Oryza sativa Os04g0670000, Reticulon-like protein

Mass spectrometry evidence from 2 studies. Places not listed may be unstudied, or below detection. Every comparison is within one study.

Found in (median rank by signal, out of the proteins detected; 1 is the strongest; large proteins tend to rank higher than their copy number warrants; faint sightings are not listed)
* shoot  #2900 of 4300 (1 study)
* shoot (Oryza sativa with Rhizoctonia solani)  #2900 of 4300 (1 study)

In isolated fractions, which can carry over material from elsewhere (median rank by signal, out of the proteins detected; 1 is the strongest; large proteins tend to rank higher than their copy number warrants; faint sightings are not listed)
* shoot, extracellular vesicles (Oryza sativa with Rhizoctonia solani)  #500 of 3300 (1 study)
* leaf sheath, plasma membrane  #480 of 1900 (1 study)